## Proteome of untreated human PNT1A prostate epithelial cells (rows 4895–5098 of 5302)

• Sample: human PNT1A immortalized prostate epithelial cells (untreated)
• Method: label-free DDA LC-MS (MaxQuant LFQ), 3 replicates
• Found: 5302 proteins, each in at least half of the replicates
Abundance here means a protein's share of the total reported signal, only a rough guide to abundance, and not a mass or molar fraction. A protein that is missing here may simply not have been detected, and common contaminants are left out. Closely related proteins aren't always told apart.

4895. PKD2 Polycystin-2; 3.2 ppm
4896. PTGR3 Prostaglandin reductase 3; 3.2 ppm
4897. TAB2 TGF-beta-activated kinase 1 and MAP3K7-binding protein 2; 3.1 ppm
4898. DPP4 Dipeptidyl peptidase 4; 3.1 ppm
4899. FPGS Folylpolyglutamate synthase, mitochondrial; 3.1 ppm
4900. ASB6 Ankyrin repeat and SOCS box protein 6; 3.1 ppm
4901. POLR1D DNA-directed RNA polymerases I and III subunit RPAC2; 3.1 ppm
4902. CDKN1B Cyclin-dependent kinase inhibitor 1B; 3.1 ppm
4903. TUBGCP6 Gamma-tubulin complex component 6; 3.1 ppm
4904. KIN DNA/RNA-binding protein KIN17; 3.1 ppm
4905. MINK1 Misshapen-like kinase 1; 3.1 ppm
4906. YBX2 Y-box-binding protein 2; 3.1 ppm
4907. NBEAL2 Neurobeachin-like protein 2; 3.1 ppm
4908. CDYL Chromodomain Y-like protein; 3.1 ppm
4909. VPS37C Vacuolar protein sorting-associated protein 37C; 3.1 ppm
4910. PARL Presenilin-associated rhomboid-like protein, mitochondrial; 3.1 ppm
4911. URB2 Unhealthy ribosome biogenesis protein 2 homolog; 3.1 ppm
4912. SNX33 Sorting nexin-33; 3.1 ppm
4913. AFAP1L2 Actin filament-associated protein 1-like 2; 3.1 ppm
4914. CLN5 Bis(monoacylglycero)phosphate synthase CLN5; 3.1 ppm
4915. OSGEPL1 tRNA N6-adenosine threonylcarbamoyltransferase, mitochondrial; 3 ppm
4916. BIN3 Bridging integrator 3; 3 ppm
4917. ARMC6 Armadillo repeat-containing protein 6; 3 ppm
4918. HPS6 BLOC-2 complex member HPS6; 3 ppm
4919. FARP2 FERM, ARHGEF and pleckstrin domain-containing protein 2; 3 ppm
4920. TMEM209 Transmembrane protein 209; 3 ppm
4921. CDC42EP1 Cdc42 effector protein 1; 3 ppm
4922. CTDP1 RNA polymerase II subunit A C-terminal domain phosphatase; 3 ppm
4923. ENDOG Endonuclease G, mitochondrial; 3 ppm
4924. MPV17L2 Mpv17-like protein 2; 3 ppm
4925. RELL1 RELT-like protein 1; 3 ppm
4926. APH1A Gamma-secretase subunit APH-1A; 3 ppm
4927. RNF31 E3 ubiquitin-protein ligase RNF31; 3 ppm
4928. RRM2B Ribonucleoside-diphosphate reductase subunit M2 B; 3 ppm
4929. FBXO21 F-box only protein 21; 2.9 ppm
4930. CRTC3 CREB-regulated transcription coactivator 3; 2.9 ppm
4931. PEX26 Peroxisome assembly protein 26; 2.9 ppm
4932. RGS10 Regulator of G-protein signaling 10; 2.9 ppm
4933. ERCC1 DNA excision repair protein ERCC-1; 2.9 ppm
4934. SNRNP27 U4/U6.U5 small nuclear ribonucleoprotein 27 kDa protein; 2.9 ppm
4935. IREB2 Iron-responsive element-binding protein 2; 2.9 ppm
4936. TIMM10 Mitochondrial import inner membrane translocase subunit Tim10; 2.9 ppm
4937. RNF2 E3 ubiquitin-protein ligase RING2; 2.9 ppm
4938. KLHDC4 Kelch domain-containing protein 4; 2.9 ppm
4939. CLMN Calmin; 2.9 ppm
4940. WDR47 WD repeat-containing protein 47; 2.9 ppm
4941. DDB2 DNA damage-binding protein 2; 2.9 ppm
4942. CFAP157 Cilia- and flagella-associated protein 157; 2.9 ppm
4943. CDK5RAP1 Mitochondrial tRNA methylthiotransferase CDK5RAP1; 2.9 ppm
4944. PIK3CB Phosphatidylinositol 4,5-bisphosphate 3-kinase catalytic subunit beta isoform; 2.9 ppm
4945. HDAC3 Histone deacetylase 3; 2.9 ppm
4946. DNAJB2 DnaJ homolog subfamily B member 2; 2.9 ppm
4947. CYP1B1 Cytochrome P450 1B1; 2.9 ppm
4948. ZNF592 Zinc finger protein 592; 2.9 ppm
4949. UIMC1 BRCA1-A complex subunit RAP80; 2.9 ppm
4950. KMT2D Histone-lysine N-methyltransferase 2D; 2.9 ppm
4951. MFSD10 Major facilitator superfamily domain-containing protein 10; 2.9 ppm
4952. ARMH3 Armadillo-like helical domain-containing protein 3; 2.8 ppm
4953. TGFB2 Transforming growth factor beta-2 proprotein; 2.8 ppm
4954. UBL7 Ubiquitin-like protein 7; 2.8 ppm
4955. CRLF3 Cytokine receptor-like factor 3; 2.8 ppm
4956. PTPRJ Receptor-type tyrosine-protein phosphatase eta; 2.8 ppm
4957. ZNF24 Zinc finger protein 24; 2.8 ppm
4958. TGFB1I1 Transforming growth factor beta-1-induced transcript 1 protein; 2.8 ppm
4959. IFI44 Interferon-induced protein 44; 2.8 ppm
4960. ZDHHC17 Palmitoyltransferase ZDHHC17; 2.8 ppm
4961. MTFR1 Mitochondrial fission regulator 1; 2.8 ppm
4962. EI24 Etoposide-induced protein 2.4 homolog; 2.8 ppm
4963. ATG2A Autophagy-related protein 2 homolog A; 2.8 ppm
4964. UXT Protein UXT; 2.8 ppm
4965. TMEM59 Transmembrane protein 59; 2.8 ppm
4966. INTS12 Integrator complex subunit 12; 2.8 ppm
4967. ATP9A Probable phospholipid-transporting ATPase IIA; 2.8 ppm
4968. RSBN1L Lysine-specific demethylase RSBN1L; 2.8 ppm
4969. TYW1B/TYW1 S-adenosyl-L-methionine-dependent tRNA 4-demethylwyosine synthase TYW1B; 2.8 ppm
4970. WRN Bifunctional 3'-5' exonuclease/ATP-dependent helicase WRN; 2.8 ppm
4971. BTN2A1 Butyrophilin subfamily 2 member A1; 2.8 ppm
4972. TTK Dual specificity protein kinase TTK; 2.7 ppm
4973. DNAAF10 Dynein axonemal assembly factor 10; 2.7 ppm
4974. RPS10-NUDT3 Small ribosomal subunit protein eS10; 2.7 ppm
4975. INTS8 Integrator complex subunit 8; 2.7 ppm
4976. SMG1 Serine/threonine-protein kinase SMG1; 2.7 ppm
4977. CPA4 Carboxypeptidase A4; 2.7 ppm
4978. EPHB4 Ephrin type-B receptor 4; 2.7 ppm
4979. HMBOX1 Homeobox-containing protein 1; 2.7 ppm
4980. RAD17 Cell cycle checkpoint protein RAD17; 2.7 ppm
4981. GPX7 Glutathione peroxidase 7; 2.7 ppm
4982. AKT3 RAC-gamma serine/threonine-protein kinase; 2.7 ppm
4983. ZZEF1 Zinc finger ZZ-type and EF-hand domain-containing protein 1; 2.7 ppm
4984. XPO6 Exportin-6; 2.7 ppm
4985. CCDC102A Coiled-coil domain-containing protein 102A; 2.7 ppm
4986. EPHX4 Epoxide hydrolase 4; 2.7 ppm
4987. ITGA1 Integrin alpha-1; 2.7 ppm
4988. C1orf122 Uncharacterized protein C1orf122; 2.7 ppm
4989. WBP4 WW domain-binding protein 4; 2.6 ppm
4990. ITFG2 KICSTOR complex protein ITFG2; 2.6 ppm
4991. THADA tRNA (32-2'-O)-methyltransferase regulator THADA; 2.6 ppm
4992. PHF2 Lysine-specific demethylase PHF2; 2.6 ppm
4993. TCP11L1 T-complex protein 11-like protein 1; 2.6 ppm
4994. CRAT Carnitine O-acetyltransferase; 2.6 ppm
4995. TIMMDC1 Complex I assembly factor TIMMDC1, mitochondrial; 2.6 ppm
4996. FANCG Fanconi anemia group G protein; 2.6 ppm
4997. SCYL3 Protein-associating with the carboxyl-terminal domain of ezrin; 2.6 ppm
4998. YIF1A Protein YIF1A; 2.6 ppm
4999. IGFBP2 Insulin-like growth factor-binding protein 2; 2.6 ppm
5000. CTDSPL CTD small phosphatase-like protein; 2.6 ppm
5001. RABL2B/RABL2A Rab-like protein 2B; 2.6 ppm
5002. PPP1R16A Protein phosphatase 1 regulatory subunit 16A; 2.6 ppm
5003. NAF1 H/ACA ribonucleoprotein complex non-core subunit NAF1; 2.6 ppm
5004. ERVK3-1 Endogenous retrovirus group K3 member 1; 2.5 ppm
5005. VPS37A Vacuolar protein sorting-associated protein 37A; 2.5 ppm
5006. INCENP Inner centromere protein; 2.5 ppm
5007. PLPP6 Polyisoprenoid diphosphate/phosphate phosphohydrolase PLPP6; 2.5 ppm
5008. COL12A1 Collagen alpha-1(XII) chain; 2.5 ppm
5009. TYSND1 Peroxisomal leader peptide-processing protease; 2.5 ppm
5010. LYN Tyrosine-protein kinase Lyn; 2.5 ppm
5011. SH3KBP1 SH3 domain-containing kinase-binding protein 1; 2.5 ppm
5012. ERCC2 General transcription and DNA repair factor IIH helicase subunit XPD; 2.5 ppm
5013. RCN3 Reticulocalbin-3; 2.5 ppm
5014. TOR3A Torsin-3A; 2.5 ppm
5015. SIRT3 NAD-dependent protein deacetylase sirtuin-3, mitochondrial; 2.5 ppm
5016. PLPP3 Phospholipid phosphatase 3; 2.5 ppm
5017. HAUS6 HAUS augmin-like complex subunit 6; 2.5 ppm
5018. ATE1 Arginyl-tRNA--protein transferase 1; 2.5 ppm
5019. RPUSD3 Mitochondrial mRNA pseudouridine synthase RPUSD3; 2.5 ppm
5020. UEVLD Ubiquitin-conjugating enzyme E2 variant 3; 2.5 ppm
5021. ACTR5 Actin-related protein 5; 2.5 ppm
5022. IRF6 Interferon regulatory factor 6; 2.5 ppm
5023. RNF25 E3 ubiquitin-protein ligase RNF25; 2.4 ppm
5024. COMMD7 COMM domain-containing protein 7; 2.4 ppm
5025. RNF169 E3 ubiquitin-protein ligase RNF169; 2.4 ppm
5026. MAN1A2 Mannosyl-oligosaccharide 1,2-alpha-mannosidase IB; 2.4 ppm
5027. PDRG1 p53 and DNA damage-regulated protein 1; 2.4 ppm
5028. TMED3 Transmembrane emp24 domain-containing protein 3; 2.4 ppm
5029. ICOSLG ICOS ligand; 2.4 ppm
5030. PRSS8 Prostasin; 2.4 ppm
5031. UBN1 Ubinuclein-1; 2.4 ppm
5032. PDK3 [Pyruvate dehydrogenase (acetyl-transferring)] kinase isozyme 3, mitochondrial; 2.4 ppm
5033. POLR3D DNA-directed RNA polymerase III subunit RPC4; 2.4 ppm
5034. USP25 Ubiquitin carboxyl-terminal hydrolase 25; 2.4 ppm
5035. ZNF22 Zinc finger protein 22; 2.4 ppm
5036. CENPQ Centromere protein Q; 2.4 ppm
5037. PUDP Pseudouridine-5'-phosphatase; 2.4 ppm
5038. YEATS2 YEATS domain-containing protein 2; 2.4 ppm
5039. RUFY2 RUN and FYVE domain-containing protein 2; 2.4 ppm
5040. BCL10 B-cell lymphoma/leukemia 10; 2.4 ppm
5041. DYNC2I2 Cytoplasmic dynein 2 intermediate chain 2; 2.4 ppm
5042. PTPMT1 Phosphatidylglycerophosphatase and protein-tyrosine phosphatase 1; 2.4 ppm
5043. MCRS1 Microspherule protein 1; 2.4 ppm
5044. FMNL1 Formin-like protein 1; 2.4 ppm
5045. EFHD1 EF-hand domain-containing protein D1; 2.3 ppm
5046. CSNK1G1 Casein kinase I isoform gamma-1; 2.3 ppm
5047. FHIP2A FHF complex subunit HOOK interacting protein 2A; 2.3 ppm
5048. RILPL1 RILP-like protein 1; 2.3 ppm
5049. PLEKHA6 Pleckstrin homology domain-containing family A member 6; 2.3 ppm
5050. PIP4K2B Phosphatidylinositol 5-phosphate 4-kinase type-2 beta; 2.3 ppm
5051. DHX33 ATP-dependent RNA helicase DHX33; 2.3 ppm
5052. QRSL1 Glutamyl-tRNA(Gln) amidotransferase subunit A, mitochondrial; 2.3 ppm
5053. SLC30A5 Proton-coupled zinc antiporter SLC30A5; 2.3 ppm
5054. PNPLA4 Patatin-like phospholipase domain-containing protein 4; 2.3 ppm
5055. SH3PXD2B SH3 and PX domain-containing protein 2B; 2.3 ppm
5056. KCTD9 BTB/POZ domain-containing protein KCTD9; 2.3 ppm
5057. SIN3B Paired amphipathic helix protein Sin3b; 2.3 ppm
5058. HDAC4 Histone deacetylase 4; 2.3 ppm
5059. SCIN Scinderin; 2.3 ppm
5060. PHF1 PHD finger protein 1; 2.3 ppm
5061. TGFB1 Transforming growth factor beta-1 proprotein; 2.3 ppm
5062. ZHX2 Zinc fingers and homeoboxes protein 2; 2.3 ppm
5063. ARSA Arylsulfatase A; 2.3 ppm
5064. SLC9A1 Sodium/hydrogen exchanger 1; 2.3 ppm
5065. DLG3 Disks large homolog 3; 2.3 ppm
5066. ITSN2 Intersectin-2; 2.3 ppm
5067. PIGQ Phosphatidylinositol N-acetylglucosaminyltransferase subunit Q; 2.3 ppm
5068. MED18 Mediator of RNA polymerase II transcription subunit 18; 2.3 ppm
5069. USP30 Ubiquitin carboxyl-terminal hydrolase 30; 2.3 ppm
5070. FSAF1 40S small subunit processome assembly factor 1; 2.2 ppm
5071. ALG2 Alpha-1,3/1,6-mannosyltransferase ALG2; 2.2 ppm
5072. ZSWIM8 Zinc finger SWIM domain-containing protein 8; 2.2 ppm
5073. TRIM41 E3 ubiquitin-protein ligase TRIM41; 2.2 ppm
5074. SLC25A15 Mitochondrial ornithine transporter 1; 2.2 ppm
5075. LRRC8D Volume-regulated anion channel subunit LRRC8D; 2.2 ppm
5076. POLR3B DNA-directed RNA polymerase III subunit RPC2; 2.2 ppm
5077. NAA30 N-alpha-acetyltransferase 30; 2.2 ppm
5078. RRP8 Ribosomal RNA-processing protein 8; 2.2 ppm
5079. TRIM21 E3 ubiquitin-protein ligase TRIM21; 2.2 ppm
5080. ALDH3B1 Aldehyde dehydrogenase family 3 member B1; 2.2 ppm
5081. SORT1 Sortilin; 2.2 ppm
5082. RETREG2 Reticulophagy regulator 2; 2.2 ppm
5083. METTL2B tRNA N(3)-cytidine methyltransferase METTL2B; 2.2 ppm
5084. TIMM29 Mitochondrial import inner membrane translocase subunit Tim29; 2.2 ppm
5085. FANCA Fanconi anemia group A protein; 2.2 ppm
5086. GSTCD Glutathione S-transferase C-terminal domain-containing protein; 2.2 ppm
5087. SUOX Sulfite oxidase, mitochondrial; 2.2 ppm
5088. CMIP C-Maf-inducing protein; 2.2 ppm
5089. PTGR2 Prostaglandin reductase 2; 2.2 ppm
5090. AKTIP AKT-interacting protein; 2.2 ppm
5091. USP54 Ubiquitin carboxyl-terminal hydrolase 54; 2.2 ppm
5092. PCIF1 mRNA (2'-O-methyladenosine-N(6)-)-methyltransferase; 2.2 ppm
5093. FAM118A Protein FAM118A; 2.2 ppm
5094. TTC7B Tetratricopeptide repeat protein 7B; 2.2 ppm
5095. ABCC3 ATP-binding cassette sub-family C member 3; 2.2 ppm
5096. SETD2 Histone-lysine N-methyltransferase SETD2; 2.2 ppm
5097. GPSM1 G-protein-signaling modulator 1; 2.2 ppm
5098. TRIM59 Tripartite motif-containing protein 59; 2.2 ppm